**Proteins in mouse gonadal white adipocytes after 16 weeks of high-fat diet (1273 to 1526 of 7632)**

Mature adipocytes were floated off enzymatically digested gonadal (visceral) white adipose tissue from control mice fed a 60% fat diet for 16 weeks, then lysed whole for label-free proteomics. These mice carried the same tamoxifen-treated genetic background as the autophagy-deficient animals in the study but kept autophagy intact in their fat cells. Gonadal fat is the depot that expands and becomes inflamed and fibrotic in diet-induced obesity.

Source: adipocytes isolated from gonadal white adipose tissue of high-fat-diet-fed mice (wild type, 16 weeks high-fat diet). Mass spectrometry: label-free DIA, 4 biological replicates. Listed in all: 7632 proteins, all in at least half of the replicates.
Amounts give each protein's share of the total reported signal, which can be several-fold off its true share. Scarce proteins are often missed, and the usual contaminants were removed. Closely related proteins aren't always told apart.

- Bzw1: 98 ppm
- Rbbp7: 98 ppm
- Cimip3: 98 ppm
- Dync2i1: 98 ppm
- Dpm3: 97 ppm
- Kdsr: 97 ppm
- Oas1a: 97 ppm
- Ppp3ca: 97 ppm
- Acad10: 97 ppm
- Fundc2: 97 ppm
- Eif3j1: 97 ppm
- Igf2r: 97 ppm
- Dhrs3: 97 ppm
- Atp6v1d: 97 ppm
- Snx1: 97 ppm
- Hsd17b11: 97 ppm
- Casp1: 96 ppm
- Psmd6: 96 ppm
- Copg1: 96 ppm
- Thy1: 96 ppm
- Arpc5l: 96 ppm
- Ndrg2: 96 ppm
- Fkbp9: 96 ppm
- Btf3l4: 96 ppm
- Tmem182: 96 ppm
- Abhd15: 96 ppm
- Plbd2: 96 ppm
- Gng10: 96 ppm
- Washc2: 96 ppm
- Rab8b: 95 ppm
- Slc25a12: 95 ppm
- Tmed7: 95 ppm
- Rpl29: 95 ppm
- Mesd: 95 ppm
- Khdrbs1: 95 ppm
- Crocc: 95 ppm
- C1qtnf9: 95 ppm
- Prkcd: 95 ppm
- Snrpe: 95 ppm
- Psmd12: 95 ppm
- Ano10: 94 ppm
- Dazap1: 94 ppm
- Ctsl: 94 ppm
- Chchd6: 94 ppm
- C5ar1: 94 ppm
- Myo1f: 94 ppm
- Micos13: 94 ppm
- Ccdc71: 94 ppm
- Eif4e: 94 ppm
- Creg1: 94 ppm
- Cdk18: 94 ppm
- Cox7a2l: 93 ppm
- Ighg2c: 93 ppm
- Endod1: 93 ppm
- Npl: 93 ppm
- Bax: 93 ppm
- Snap23: 93 ppm
- Hfe: 93 ppm
- Srxn1: 93 ppm
- Mthfd1: 93 ppm
- Naa15: 92 ppm
- Ier3ip1: 92 ppm
- Glg1: 92 ppm
- Magt1: 92 ppm
- Tmx1: 92 ppm
- Impa1: 92 ppm
- Elavl1: 92 ppm
- Ppp2r2a: 92 ppm
- Vti1a: 92 ppm
- Cers2: 91 ppm
- Pvr: 91 ppm
- Chmp1a: 91 ppm
- Nt5c: 91 ppm
- Lnpep: 91 ppm
- Pecam1: 91 ppm
- Yipf5: 91 ppm
- Gdi1: 91 ppm
- Gltp: 91 ppm
- Ppp2r5a: 91 ppm
- Ugt1a6: 91 ppm
- Emc1: 91 ppm
- Stat1: 90 ppm
- Cst3: 90 ppm
- Map7d1: 90 ppm
- Acaca: 90 ppm
- Tmem167a: 90 ppm
- Ctsh: 90 ppm
- Lsp1: 90 ppm
- Rmdn3: 90 ppm
- Pzp: 90 ppm
- Nup155: 90 ppm
- Ube2m: 90 ppm
- H1-1: 90 ppm
- Ddx18: 90 ppm
- Alyref: 89 ppm
- Diaph1: 89 ppm
- Plod3: 89 ppm
- Vamp8: 89 ppm
- Pmpca: 89 ppm
- Fermt2: 89 ppm
- Il1rn: 89 ppm
- Sh3glb1: 89 ppm
- Jagn1: 89 ppm
- Lrpprc: 89 ppm
- Zfr: 89 ppm
- Ufc1: 89 ppm
- Sgpp1: 89 ppm
- Grpel1: 88 ppm
- Napg: 88 ppm
- Nnmt: 88 ppm
- Nudc: 88 ppm
- Cdc37: 88 ppm
- Arl6ip1: 88 ppm
- Retreg3: 88 ppm
- Ola1: 88 ppm
- Glb1l2: 88 ppm
- Copz1: 88 ppm
- Gars1: 88 ppm
- Tmx3: 88 ppm
- Adk: 87 ppm
- Sord: 87 ppm
- Mtap: 87 ppm
- Eif3l: 87 ppm
- Rheb: 87 ppm
- Psmc5: 87 ppm
- Nsfl1c: 87 ppm
- Ppa2: 87 ppm
- Lss: 87 ppm
- Spr: 87 ppm
- Eea1: 87 ppm
- Apex1: 87 ppm
- Suclg2: 87 ppm
- Ahsa1: 87 ppm
- Rtcb: 87 ppm
- Ddx1: 86 ppm
- Ebp: 86 ppm
- Sec11a: 86 ppm
- Trappc13: 86 ppm
- Rap2b: 86 ppm
- Erap1: 86 ppm
- Tap2: 86 ppm
- Itgav: 86 ppm
- Sult1a1: 86 ppm
- Prpf19: 86 ppm
- Dip2a: 86 ppm
- Rp2: 86 ppm
- Bckdhb: 86 ppm
- Apoa4: 85 ppm
- Ubqln2: 85 ppm
- Map1lc3b: 85 ppm
- Chmp3: 85 ppm
- Aimp1: 85 ppm
- Colgalt1: 85 ppm
- Septin8: 85 ppm
- Cbr2: 85 ppm
- Fech: 85 ppm
- Itgax: 85 ppm
- Vac14: 85 ppm
- Ipo7: 85 ppm
- Entpd1: 85 ppm
- Sec62: 84 ppm
- Eif1: 84 ppm
- Cidec: 84 ppm
- Prkar1a: 84 ppm
- Gsta3: 84 ppm
- Slc36a2: 84 ppm
- Usp35: 84 ppm
- Eif3e: 84 ppm
- Renbp: 84 ppm
- Ptgr1: 84 ppm
- Mtco1: 84 ppm
- Ssb: 84 ppm
- Klc1: 83 ppm
- Nes: 83 ppm
- Nedd4l: 83 ppm
- Apaf1: 83 ppm
- Kars1: 83 ppm
- Dpy30: 83 ppm
- Capn1: 83 ppm
- Dctn1: 83 ppm
- Ap3b1: 83 ppm
- Lmnb2: 83 ppm
- Kif5b: 83 ppm
- Chdh: 83 ppm
- Kif1c: 83 ppm
- Sel1l: 83 ppm
- Mavs: 83 ppm
- Eif3g: 83 ppm
- Gamt: 82 ppm
- Acp6: 82 ppm
- Ptgr2: 82 ppm
- Iffo1: 82 ppm
- Pex14: 82 ppm
- Nampt: 82 ppm
- Ide: 82 ppm
- Isyna1: 81 ppm
- Pfas: 81 ppm
- Timm9: 81 ppm
- Ugp2: 81 ppm
- Sigmar1: 81 ppm
- Dnajc3: 81 ppm
- Rars1: 81 ppm
- Tmsb4x: 81 ppm
- Gnpat: 81 ppm
- Glmp: 81 ppm
- Arl8a: 81 ppm
- Hras: 81 ppm
- Mybbp1a: 81 ppm
- Eloc: 81 ppm
- Ormdl2: 80 ppm
- Vps13c: 80 ppm
- Swap70: 80 ppm
- Ptpn6: 80 ppm
- Steap3: 80 ppm
- Itga1: 80 ppm
- Mien1: 80 ppm
- Tcirg1: 80 ppm
- C3: 80 ppm
- Psmd9: 80 ppm
- Dpp7: 80 ppm
- Ca2: 80 ppm
- Atp2b3: 80 ppm
- Akr1c13: 80 ppm
- Timm50: 80 ppm
- Xpo1: 80 ppm
- Parp3: 79 ppm
- Glod4: 79 ppm
- Emc6: 79 ppm
- Epm2aip1: 79 ppm
- Gyg1: 79 ppm
- Stub1: 79 ppm
- Dnase2: 79 ppm
- Lxn: 79 ppm
- Ndufa5: 79 ppm
- Cpne1: 79 ppm
- Acp5: 79 ppm
- Kalrn: 79 ppm, detected in 3 of 4
- Wars1: 79 ppm
- Snu13: 79 ppm
- Purb: 79 ppm
- Rdx: 79 ppm
- Rdh11: 79 ppm
- Yy1: 79 ppm
- Emc3: 79 ppm
- Ero1a: 79 ppm
- Hars1: 78 ppm
- Hgs: 78 ppm
- Lpp: 78 ppm
- Ssr4: 78 ppm
- Hagh: 78 ppm
- Plbd1: 78 ppm
- Fat1: 78 ppm
- Npr3: 78 ppm
- Fbrs: 78 ppm